**Dmel\CG17110 (N-acyl-aliphatic-L-amino acid amidohydrolase), Drosophila melanogaster**

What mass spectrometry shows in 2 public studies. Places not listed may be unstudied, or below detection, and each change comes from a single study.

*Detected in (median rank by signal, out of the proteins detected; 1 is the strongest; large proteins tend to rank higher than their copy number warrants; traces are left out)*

larva — #2500 of 5100 (2 studies, 1600 to 3400)
prepupa — #4100 of 6900 (1 study)

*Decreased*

whole third instar Drosophila melanogaster larvae | heterozygous tim14 mutation vs mtDNA mutator alone | 1.5-fold (n=4)